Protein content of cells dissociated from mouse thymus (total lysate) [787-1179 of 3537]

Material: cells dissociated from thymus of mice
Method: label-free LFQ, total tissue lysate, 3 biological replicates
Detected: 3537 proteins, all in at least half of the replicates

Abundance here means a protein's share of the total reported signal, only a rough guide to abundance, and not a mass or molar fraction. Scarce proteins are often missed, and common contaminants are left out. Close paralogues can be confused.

Hdlbp – Vigilin: 0.022%
Wars1 – Tryptophan--tRNA ligase, cytoplasmic: 0.022%
Naa10 – N-alpha-acetyltransferase 10: 0.022%
Vps4b – Vacuolar protein sorting-associated protein 4B: 0.022%
Psmd5 – 26S proteasome non-ATPase regulatory subunit 5: 0.022%
Tomm40 – Mitochondrial import receptor subunit TOM40 homolog: 0.022%
FAM120A – Constitutive coactivator of PPAR-gamma-like protein 1: 0.022%
Coro1b – Coronin-1B: 0.022%
Snx2 – Sorting nexin-2: 0.022%
Rbm39 – RNA-binding protein 39: 0.022%
Septin2 – Septin-2: 0.022%
Rrm2 – Ribonucleoside-diphosphate reductase subunit M2: 0.022%
Eif2s2 – Eukaryotic translation initiation factor 2 subunit 2: 0.022%
Pdcd5 – Programmed cell death protein 5: 0.022%
Rpl36a – Large ribosomal subunit protein eL42: 0.022%
Stk38 – Serine/threonine-protein kinase 38: 0.022%
Cstb – Cystatin-B: 0.021%
Scp2 – Sterol carrier protein 2: 0.021%
Gimap4 – GTPase IMAP family member 4: 0.021%
Ptbp3 – Polypyrimidine tract-binding protein 3: 0.021%
Txnrd1 – Thioredoxin reductase 1, cytoplasmic: 0.021%
Ptpn1 – Tyrosine-protein phosphatase non-receptor type 1: 0.021%
Asrgl1 – Isoaspartyl peptidase/L-asparaginase: 0.021%
Mtrex – Exosome RNA helicase MTR4: 0.021%
Prrc2c – Protein PRRC2C: 0.021%
Cbx3 – Chromobox protein homolog 3: 0.021%
Sec23b – Protein transport protein Sec23B: 0.021%
Psmd7 – 26S proteasome non-ATPase regulatory subunit 7: 0.021%
Gdi1 – Rab GDP dissociation inhibitor alpha: 0.021%
Eftud2 – 116 kDa U5 small nuclear ribonucleoprotein component: 0.021%
Sfpq – Splicing factor, proline- and glutamine-rich: 0.021%
Ppp6r3 – Serine/threonine-protein phosphatase 6 regulatory subunit 3: 0.021%
Uso1 – General vesicular transport factor p115: 0.021%
Pxn – Paxillin: 0.021%
Ppa2 – Inorganic pyrophosphatase 2, mitochondrial: 0.021%
Ndufs2 – NADH dehydrogenase [ubiquinone] iron-sulfur protein 2, mitochondrial: 0.021%
Acadm – Medium-chain specific acyl-CoA dehydrogenase, mitochondrial: 0.021%
Mical1 – [F-actin]-monooxygenase MICAL1: 0.021%
Inpp5d – Phosphatidylinositol 3,4,5-trisphosphate 5-phosphatase 1: 0.021%
Bub3 – Mitotic checkpoint protein BUB3: 0.02%
Stim1 – Stromal interaction molecule 1: 0.02%
Ndufa10 – NADH dehydrogenase [ubiquinone] 1 alpha subcomplex subunit 10, mitochondrial: 0.02%
Ndufa11 – NADH dehydrogenase [ubiquinone] 1 alpha subcomplex subunit 11: 0.02%
Bcap31 – B-cell receptor-associated protein 31: 0.02%
Atp5me – ATP synthase F(0) complex subunit e, mitochondrial: 0.02%
Wdr12 – Ribosome biogenesis protein WDR12: 0.02%
Fyb1 – FYN-binding protein 1: 0.02%
Psme3 – Proteasome activator complex subunit 3: 0.02%
Lzic – Protein LZIC: 0.02%
Ncaph – Condensin complex subunit 2: 0.02%
Slc3a2 – Amino acid transporter heavy chain SLC3A2: 0.02%
Ctsb – Cathepsin B: 0.02%
Srp68 – Signal recognition particle subunit SRP68: 0.02%
Dpp4 – Dipeptidyl peptidase 4: 0.02%
Yars1 – Tyrosine--tRNA ligase, cytoplasmic: 0.02%
Diaph1 – Protein diaphanous homolog 1: 0.02%
Pola1 – DNA polymerase alpha catalytic subunit: 0.02%
Ndufb5 – NADH dehydrogenase [ubiquinone] 1 beta subcomplex subunit 5, mitochondrial: 0.02%
Rpa2 – Replication protein A 32 kDa subunit: 0.02%
Stk24 – Serine/threonine-protein kinase 24: 0.02%
Cep97 – Centrosomal protein of 97 kDa: 0.02%
Dnpep – Aspartyl aminopeptidase: 0.02%
Dlst – Dihydrolipoyllysine-residue succinyltransferase component of 2-oxoglutarate dehydrogenase complex, mitochondrial: 0.02%
Pcmt1 – Protein-L-isoaspartate(D-aspartate) O-methyltransferase: 0.02%
H2az2/H2az1 – Histone H2A.V: 0.02%
Cope – Coatomer subunit epsilon: 0.019%
Eif4g2 – Eukaryotic translation initiation factor 4 gamma 2: 0.019%
Lonp1 – Lon protease homolog, mitochondrial: 0.019%
Iqgap2 – Ras GTPase-activating-like protein IQGAP2: 0.019%
Cops2 – COP9 signalosome complex subunit 2: 0.019%
Magoh/Magohb – Protein mago nashi homolog: 0.019%
Nckap1l – Nck-associated protein 1-like: 0.019%
Sec22b – Vesicle-trafficking protein SEC22b: 0.019%
Epb41l2 – Band 4.1-like protein 2: 0.019%
Cyrib – CYFIP-related Rac1 interactor B: 0.019%
Tmod3 – Tropomodulin-3: 0.019%
Uba6 – Ubiquitin-like modifier-activating enzyme 6: 0.019%
Clint1 – Clathrin interactor 1: 0.019%
Pbdc1 – Protein PBDC1: 0.019%
Phpt1 – 14 kDa phosphohistidine phosphatase: 0.019%
Ssrp1 – FACT complex subunit SSRP1: 0.019%
Ap2a2 – AP-2 complex subunit alpha-2: 0.019%
Ctsa – Lysosomal protective protein: 0.019%
Larp1 – La-related protein 1: 0.019%
Eif5 – Eukaryotic translation initiation factor 5: 0.019%
Dntt – DNA nucleotidylexotransferase: 0.019%
Gpd2 – Glycerol-3-phosphate dehydrogenase, mitochondrial: 0.019%
Rassf2 – Ras association domain-containing protein 2: 0.019%
Ap2b1 – AP-2 complex subunit beta: 0.019%
Ppp5c – Serine/threonine-protein phosphatase 5: 0.019%
Spcs2 – Signal peptidase complex subunit 2: 0.019%
Eif2a – Eukaryotic translation initiation factor 2A: 0.018%
Dnm1l – Dynamin-1-like protein: 0.018%
Gfm1 – Elongation factor G, mitochondrial: 0.018%
Ube2d3 – Ubiquitin-conjugating enzyme E2 D3: 0.018%
Ppib – Peptidyl-prolyl cis-trans isomerase B: 0.018%
Limd2 – LIM domain-containing protein 2: 0.018%
Eif1ax – Eukaryotic translation initiation factor 1A, X-chromosomal: 0.018%
Cbfb – Core-binding factor subunit beta: 0.018%
Oxsr1 – Serine/threonine-protein kinase OSR1: 0.018%
Ak3 – GTP:AMP phosphotransferase AK3, mitochondrial: 0.018%
Spr – Sepiapterin reductase: 0.018%
Nipsnap1 – Protein NipSnap homolog 1: 0.018%
Erp29 – Endoplasmic reticulum resident protein 29: 0.018%
Dynll2 – Dynein light chain 2, cytoplasmic: 0.018%
Tor1aip1 – Torsin-1A-interacting protein 1: 0.018%
Psmb6 – Proteasome subunit beta type-6: 0.018%
Lrrc59 – Leucine-rich repeat-containing protein 59: 0.018%
Dctn2 – Dynactin subunit 2: 0.018%
Sf3b3 – Splicing factor 3B subunit 3: 0.018%
Mbnl1 – Muscleblind-like protein 1: 0.018%
Dctn1 – Dynactin subunit 1: 0.018%
Hdac7 – Histone deacetylase 7: 0.018%
Atp5mg – ATP synthase F(0) complex subunit g, mitochondrial: 0.018%
Wdr77 – Methylosome protein WDR77: 0.018%
Ndufa9 – NADH dehydrogenase [ubiquinone] 1 alpha subcomplex subunit 9, mitochondrial: 0.018%
Acaa1a – 3-ketoacyl-CoA thiolase A, peroxisomal: 0.018%
Ndufb9 – NADH dehydrogenase [ubiquinone] 1 beta subcomplex subunit 9: 0.018%
Sdhc – Succinate dehydrogenase cytochrome b560 subunit, mitochondrial: 0.018%
Rcsd1 – CapZ-interacting protein: 0.018%
Gtpbp1 – GTP-binding protein 1: 0.018%
Arhgap25 – Rho GTPase-activating protein 25: 0.018%
Pafah1b3 – Platelet-activating factor acetylhydrolase IB subunit alpha1: 0.018%
Arhgef2 – Rho guanine nucleotide exchange factor 2: 0.018%
Get3 – ATPase GET3: 0.017%
Prpf19 – Pre-mRNA-processing factor 19: 0.017%
Ankfy1 – Rabankyrin-5: 0.017%
Akap12 – A-kinase anchor protein 12: 0.017%
Ppme1 – Protein phosphatase methylesterase 1: 0.017%
Arf3/Arf1/Arf2 – ADP-ribosylation factor 3: 0.017%
Uqcrh – Cytochrome b-c1 complex subunit 6, mitochondrial: 0.017%
Chchd3 – MICOS complex subunit Mic19: 0.017%
Ppp6r1 – Serine/threonine-protein phosphatase 6 regulatory subunit 1: 0.017%
Qdpr – Dihydropteridine reductase: 0.017%
Aip – AH receptor-interacting protein: 0.017%
Cul1 – Cullin-1: 0.017%
Flnb – Filamin-B: 0.017%
Ndufb10 – NADH dehydrogenase [ubiquinone] 1 beta subcomplex subunit 10: 0.017%
Pold2 – DNA polymerase delta subunit 2: 0.017%
Mta2 – Metastasis-associated protein MTA2: 0.017%
Gfus – GDP-L-fucose synthase: 0.017%
Plcg1 – 1-phosphatidylinositol 4,5-bisphosphate phosphodiesterase gamma-1: 0.017%
Pkn1 – Serine/threonine-protein kinase N1: 0.017%
Tmx1 – Thioredoxin-related transmembrane protein 1: 0.017%
Cops5 – COP9 signalosome complex subunit 5: 0.017%
Psmd14 – 26S proteasome non-ATPase regulatory subunit 14: 0.017%
Cisd1 – CDGSH iron-sulfur domain-containing protein 1: 0.017%
Ctbp1 – C-terminal-binding protein 1: 0.017%
Idi1 – Isopentenyl-diphosphate Delta-isomerase 1: 0.017%
Eif1/Eif1b – Eukaryotic translation initiation factor 1: 0.017%
Ostf1 – Osteoclast-stimulating factor 1: 0.017%
Txndc17 – Thioredoxin domain-containing protein 17: 0.017%
Ide – Insulin-degrading enzyme: 0.017%
Isoc1 – Isochorismatase domain-containing protein 1: 0.017%
Gps1 – COP9 signalosome complex subunit 1: 0.017%
Hdac2 – Histone deacetylase 2: 0.017%
Mob1a/Mob1b – MOB kinase activator 1A: 0.017%
Itpa – Inosine triphosphate pyrophosphatase: 0.017%
Ube2m – NEDD8-conjugating enzyme Ubc12: 0.017%
Pip4k2a – Phosphatidylinositol 5-phosphate 4-kinase type-2 alpha: 0.016%
Timm44 – Mitochondrial import inner membrane translocase subunit TIM44: 0.016%
Snx1 – Sorting nexin-1: 0.016%
Ndufa13 – NADH dehydrogenase [ubiquinone] 1 alpha subcomplex subunit 13: 0.016%
Sun2 – SUN domain-containing protein 2: 0.016%
Lgals9 – Galectin-9: 0.016%
Nit2 – Omega-amidase NIT2: 0.016%
Letm1 – Mitochondrial proton/calcium exchanger protein: 0.016%
Zmpste24 – CAAX prenyl protease 1 homolog: 0.016%
Elmo1 – Engulfment and cell motility protein 1: 0.016%
Usp4 – Ubiquitin carboxyl-terminal hydrolase 4: 0.016%
Hsd17b10 – 3-hydroxyacyl-CoA dehydrogenase type-2: 0.016%
Ecpas – Proteasome adapter and scaffold protein ECM29: 0.016%
Xpo7 – Exportin-7: 0.016%
Dis3 – Exosome complex exonuclease RRP44: 0.016%
Ube3a – Ubiquitin-protein ligase E3A: 0.016%
Ubap2l – Ubiquitin-associated protein 2-like: 0.016%
Ehd1 – EH domain-containing protein 1: 0.016%
Vasp – Vasodilator-stimulated phosphoprotein: 0.016%
Atl3 – Atlastin-3: 0.016%
Rad23b – UV excision repair protein RAD23 homolog B: 0.016%
Gna13 – Guanine nucleotide-binding protein subunit alpha-13: 0.016%
Plin3 – Perilipin-3: 0.016%
Tomm70 – Mitochondrial import receptor subunit TOM70: 0.016%
Rab14 – Ras-related protein Rab-14: 0.016%
Sord – Sorbitol dehydrogenase: 0.016%
Cycs – Cytochrome c, somatic: 0.016%
Arpc1a – Actin-related protein 2/3 complex subunit 1A: 0.016%
Snrpd2 – Small nuclear ribonucleoprotein Sm D2: 0.016%
Pde12 – 2',5'-phosphodiesterase 12: 0.016%
Ptpn11 – Tyrosine-protein phosphatase non-receptor type 11: 0.016%
Dnajb1 – DnaJ homolog subfamily B member 1: 0.016%
Cnot1 – CCR4-NOT transcription complex subunit 1: 0.016%
Bzw2 – eIF5-mimic protein 1: 0.016%
Prpsap2 – Phosphoribosyl pyrophosphate synthase-associated protein 2: 0.016%
Eif6 – Eukaryotic translation initiation factor 6: 0.016%
Tsc22d4 – TSC22 domain family protein 4: 0.016%
Atp5mk – ATP synthase F(0) complex subunit k, mitochondrial: 0.016%
Aak1 – AP2-associated protein kinase 1: 0.016%
Sacm1l – Phosphatidylinositol-3-phosphatase SAC1: 0.016%
Dnaja2 – DnaJ homolog subfamily A member 2: 0.016%
Lasp1 – LIM and SH3 domain protein 1: 0.016%
Apmap – Adipocyte plasma membrane-associated protein: 0.015%
Hnrnph2 – Heterogeneous nuclear ribonucleoprotein H2: 0.015%
Vapa – Vesicle-associated membrane protein-associated protein A: 0.015%
Dnajc8 – DnaJ homolog subfamily C member 8: 0.015%
Ap1g1 – AP-1 complex subunit gamma-1: 0.015%
Thop1 – Thimet oligopeptidase: 0.015%
Tsnax – Translin-associated protein X: 0.015%
Cul5 – Cullin-5: 0.015%
Tpp1 – Tripeptidyl-peptidase 1: 0.015%
Hm13 – Signal peptide peptidase: 0.015%
Ndufs4 – NADH dehydrogenase [ubiquinone] iron-sulfur protein 4, mitochondrial: 0.015%
Atp6v1g1 – V-type proton ATPase subunit G 1: 0.015%
Raver1 – Ribonucleoprotein PTB-binding 1: 0.015%
Gtf2b – Transcription initiation factor IIB: 0.015%
Apeh – Acylamino-acid-releasing enzyme: 0.015%
Tnfaip8 – Tumor necrosis factor alpha-induced protein 8: 0.015%
Cops6 – COP9 signalosome complex subunit 6: 0.015%
Abracl – Costars family protein ABRACL: 0.015%
Papola – Poly(A) polymerase alpha: 0.015%
Fis1 – Mitochondrial fission 1 protein: 0.015%
Sod2 – Superoxide dismutase [Mn], mitochondrial: 0.015%
Rap1a – Ras-related protein Rap-1A: 0.015%
Prim1 – DNA primase small subunit: 0.015%
S100a8 – Protein S100-A8: 0.015%, found in 2 of 3
Bag6 – Large proline-rich protein BAG6: 0.015%
Ogt – UDP-N-acetylglucosamine--peptide N-acetylglucosaminyltransferase 110 kDa subunit: 0.015%
Glg1 – Golgi apparatus protein 1: 0.015%
Sfxn1 – Sideroflexin-1: 0.015%
Msra – Mitochondrial peptide methionine sulfoxide reductase: 0.015%
Mogs – Mannosyl-oligosaccharide glucosidase: 0.015%
Ripk3 – Receptor-interacting serine/threonine-protein kinase 3: 0.015%
Akap8 – A-kinase anchor protein 8: 0.015%
Snrnp200 – U5 small nuclear ribonucleoprotein 200 kDa helicase: 0.015%
Arpp21 – cAMP-regulated phosphoprotein 21: 0.015%
Tiprl – TIP41-like protein: 0.014%
Rnaseh2a – Ribonuclease H2 subunit A: 0.014%
Cyb5b – Cytochrome b5 type B: 0.014%
Slc16a1 – Monocarboxylate transporter 1: 0.014%
Atxn2l – Ataxin-2-like protein: 0.014%
Rab10 – Ras-related protein Rab-10: 0.014%
Hspa4l – Heat shock 70 kDa protein 4L: 0.014%
Hadh – Hydroxyacyl-coenzyme A dehydrogenase, mitochondrial: 0.014%
Tmx3 – Protein disulfide-isomerase TMX3: 0.014%
Rnmt – mRNA cap guanine-N(7) methyltransferase: 0.014%
Ubqln2 – Ubiquilin-2: 0.014%
Srp54 – Signal recognition particle subunit SRP54: 0.014%
Lypla2 – Acyl-protein thioesterase 2: 0.014%
Git2 – ARF GTPase-activating protein GIT2: 0.014%
Ppp1cb – Serine/threonine-protein phosphatase PP1-beta catalytic subunit: 0.014%
Ethe1 – Persulfide dioxygenase ETHE1, mitochondrial: 0.014%
Bphl – Serine hydrolase BPHL: 0.014%
Gpx4 – Phospholipid hydroperoxide glutathione peroxidase GPX4: 0.014%
Fam50a – Protein FAM50A: 0.014%
Pfdn2 – Prefoldin subunit 2: 0.014%
Nmral1 – NmrA-like family domain-containing protein 1: 0.014%
Apex1 – DNA repair nuclease/redox regulator APEX1: 0.014%
Tuba4a – Tubulin alpha-4A chain: 0.014%
Pgrmc1 – Membrane-associated progesterone receptor component 1: 0.014%
Fxr1 – RNA-binding protein FXR1: 0.014%
Sec13 – Protein SEC13 homolog: 0.014%
Zc3hav1 – Zinc finger CCCH-type antiviral protein 1: 0.014%
Dlat – Dihydrolipoyllysine-residue acetyltransferase component of pyruvate dehydrogenase complex, mitochondrial: 0.014%
Cul3 – Cullin-3: 0.014%
Lypla1 – Acyl-protein thioesterase 1: 0.014%
Tap2 – Antigen peptide transporter 2: 0.014%
Hmgcl – Hydroxymethylglutaryl-CoA lyase, mitochondrial: 0.014%
Rps6ka5 – Ribosomal protein S6 kinase alpha-5: 0.014%
Tecr – Very-long-chain enoyl-CoA reductase: 0.014%
Tapt1 – Transmembrane anterior posterior transformation protein 1: 0.014%
Npc2 – NPC intracellular cholesterol transporter 2: 0.014%
Pycr2 – Pyrroline-5-carboxylate reductase 2: 0.014%
Ivd – Isovaleryl-CoA dehydrogenase, mitochondrial: 0.014%
Esyt2 – Extended synaptotagmin-2: 0.014%
Slc25a11 – Mitochondrial 2-oxoglutarate/malate carrier protein: 0.014%
Nampt – Nicotinamide phosphoribosyltransferase: 0.014%
Stk26 – Serine/threonine-protein kinase 26: 0.014%
Myo1g – Unconventional myosin-Ig: 0.014%
Bcl2l13 – Bcl-2-like protein 13: 0.014%
Pdcd6 – Programmed cell death protein 6: 0.013%
Hcfc1 – Host cell factor 1: 0.013%
Tcerg1 – Transcription elongation regulator 1: 0.013%
Gmfb – Glia maturation factor beta: 0.013%
Arhgap30 – Rho GTPase-activating protein 30: 0.013%
Fau – Ubiquitin-like FUBI-ribosomal protein eS30 fusion protein: 0.013%
Aimp2 – Aminoacyl tRNA synthase complex-interacting multifunctional protein 2: 0.013%
Nudt3 – Diphosphoinositol polyphosphate phosphohydrolase 1: 0.013%
Apbb1ip – Amyloid beta A4 precursor protein-binding family B member 1-interacting protein: 0.013%
Timm13 – Mitochondrial import inner membrane translocase subunit Tim13: 0.013%
Lnpep – Leucyl-cystinyl aminopeptidase: 0.013%
Tm9sf2 – Transmembrane 9 superfamily member 2: 0.013%
Agk – Acylglycerol kinase, mitochondrial: 0.013%
Marcksl1 – MARCKS-related protein: 0.013%
Rbmxl1 – RNA binding motif protein, X-linked-like-1: 0.013%
Lsm2 – U6 snRNA-associated Sm-like protein LSm2: 0.013%
Prdm16 – Histone-lysine N-methyltransferase PRDM16: 0.013%
Ndufa8 – NADH dehydrogenase [ubiquinone] 1 alpha subcomplex subunit 8: 0.013%
Casp6 – Caspase-6: 0.013%
Osbp – Oxysterol-binding protein 1: 0.013%
Nt5c2 – Cytosolic purine 5'-nucleotidase: 0.013%
Ppp4r3a – Serine/threonine-protein phosphatase 4 regulatory subunit 3A: 0.013%
Smap – Small acidic protein: 0.013%
Cd3e – T-cell surface glycoprotein CD3 epsilon chain: 0.013%
Akap13 – A-kinase anchor protein 13: 0.013%
Fkbp8 – Peptidyl-prolyl cis-trans isomerase FKBP8: 0.013%
Vps29 – Vacuolar protein sorting-associated protein 29: 0.013%
Prkacb – cAMP-dependent protein kinase catalytic subunit beta: 0.013%
Tsfm – Elongation factor Ts, mitochondrial: 0.013%
Tomm34 – Mitochondrial import receptor subunit TOM34: 0.013%
Lman1 – Protein ERGIC-53: 0.013%
Cpsf6 – Cleavage and polyadenylation specificity factor subunit 6: 0.013%
Gmds – GDP-mannose 4,6 dehydratase: 0.013%
Rpl22l1 – Ribosomal protein eL22-like 1: 0.013%
Capns1 – Calpain small subunit 1: 0.013%
Pgp – Glycerol-3-phosphate phosphatase: 0.013%
Vbp1 – Prefoldin subunit 3: 0.013%
Ndufb8 – NADH dehydrogenase [ubiquinone] 1 beta subcomplex subunit 8, mitochondrial: 0.013%
Ppp4c – Serine/threonine-protein phosphatase 4 catalytic subunit: 0.013%
Slc44a2 – Choline transporter-like protein 2: 0.013%
Srp9 – Signal recognition particle 9 kDa protein: 0.013%
Suclg2 – Succinate--CoA ligase [GDP-forming] subunit beta, mitochondrial: 0.013%
Ptpn7 – Tyrosine-protein phosphatase non-receptor type 7: 0.013%
Coro1c – Coronin-1C: 0.013%
Ppp2r5a – Serine/threonine-protein phosphatase 2A 56 kDa regulatory subunit alpha isoform: 0.013%
Casp8 – Caspase-8: 0.013%
Cdk2 – Cyclin-dependent kinase 2: 0.013%
Slk – STE20-like serine/threonine-protein kinase: 0.013%
Polr2a – DNA-directed RNA polymerase II subunit RPB1: 0.013%
Api5 – Apoptosis inhibitor 5: 0.012%
Irag2 – Inositol 1,4,5-triphosphate receptor associated 2: 0.012%
Cnpy2 – Protein canopy homolog 2: 0.012%
Gnai3 – Guanine nucleotide-binding protein G(i) subunit alpha-3: 0.012%
Chmp4b – Charged multivesicular body protein 4b: 0.012%
Nit1 – Deaminated glutathione amidase: 0.012%
S100a10 – Protein S100-A10: 0.012%
Eif3j1/Eif3j2 – Eukaryotic translation initiation factor 3 subunit J-A: 0.012%
Larp7 – La-related protein 7: 0.012%
Snrpd1 – Small nuclear ribonucleoprotein Sm D1: 0.012%
Sbds – Ribosome maturation protein SBDS: 0.012%
Fkbp2 – Peptidyl-prolyl cis-trans isomerase FKBP2: 0.012%
Prpf8 – Pre-mRNA-processing-splicing factor 8: 0.012%
Ctsz – Cathepsin Z: 0.012%
Mpst – 3-mercaptopyruvate sulfurtransferase: 0.012%
Por – NADPH--cytochrome P450 reductase: 0.012%
Ctdp1 – RNA polymerase II subunit A C-terminal domain phosphatase: 0.012%
Timm50 – Mitochondrial import inner membrane translocase subunit TIM50: 0.012%
Txn2 – Thioredoxin, mitochondrial: 0.012%
Armt1 – Damage-control phosphatase ARMT1: 0.012%
Cd8b – T-cell surface glycoprotein CD8 beta chain: 0.012%
Polr2b – DNA-directed RNA polymerase II subunit RPB2: 0.012%
Mlec – Malectin: 0.012%
Lipa – Lysosomal acid lipase/cholesteryl ester hydrolase: 0.012%
Arpp19 – cAMP-regulated phosphoprotein 19: 0.012%
Yy1 – Transcriptional repressor protein YY1: 0.012%
Ncbp1 – Nuclear cap-binding protein subunit 1: 0.012%
Atl2 – Atlastin-2: 0.012%
Atp6v1e1 – V-type proton ATPase subunit E 1: 0.012%
Rpl39 – Large ribosomal subunit protein eL39: 0.012%
Ppp4r2 – Serine/threonine-protein phosphatase 4 regulatory subunit 2: 0.012%
Srrt – Serrate RNA effector molecule homolog: 0.012%
Nucks1 – Nuclear ubiquitous casein and cyclin-dependent kinase substrate 1: 0.012%
Adgre5 – Adhesion G protein-coupled receptor E5: 0.012%
Eif3g – Eukaryotic translation initiation factor 3 subunit G: 0.012%
Dbr1 – Lariat debranching enzyme: 0.012%
Vps26b – Vacuolar protein sorting-associated protein 26B: 0.012%
Btf3 – Transcription factor BTF3: 0.012%
Rab5c – Ras-related protein Rab-5C: 0.012%
Rnf114 – E3 ubiquitin-protein ligase RNF114: 0.012%
Ptgr1 – Prostaglandin reductase 1: 0.012%
Cpox – Oxygen-dependent coproporphyrinogen-III oxidase, mitochondrial: 0.012%
Edc4 – Enhancer of mRNA-decapping protein 4: 0.012%
Map4 – Microtubule-associated protein 4: 0.012%
Vta1 – Vacuolar protein sorting-associated protein VTA1 homolog: 0.012%
Gltp – Glycolipid transfer protein: 0.012%
Ppil1 – Peptidyl-prolyl cis-trans isomerase-like 1: 0.012%
Actl6a – Actin-like protein 6A: 0.012%
Rtn3 – Reticulon-3: 0.012%
Mapk14 – Mitogen-activated protein kinase 14: 0.012%
Opa1 – Dynamin-like GTPase OPA1, mitochondrial: 0.012%
Arih1 – E3 ubiquitin-protein ligase ARIH1: 0.012%
Appl1 – DCC-interacting protein 13-alpha: 0.012%
H2-K1 – H-2 class I histocompatibility antigen, K-B alpha chain: 0.012%
Ndufa7 – NADH dehydrogenase [ubiquinone] 1 alpha subcomplex subunit 7: 0.012%
Xrn2 – 5'-3' exoribonuclease 2: 0.012%
Pgm2 – Phosphopentomutase: 0.012%
Stat5a – Signal transducer and activator of transcription 5A: 0.012%
Eml4 – Echinoderm microtubule-associated protein-like 4: 0.012%
Puf60 – Poly(U)-binding-splicing factor PUF60: 0.012%
Fen1 – Flap endonuclease 1: 0.012%
Tmed9 – Transmembrane emp24 domain-containing protein 9: 0.012%
Alb – Albumin: 0.012%
Stk10 – Serine/threonine-protein kinase 10: 0.012%
Prpf31 – U4/U6 small nuclear ribonucleoprotein Prp31: 0.012%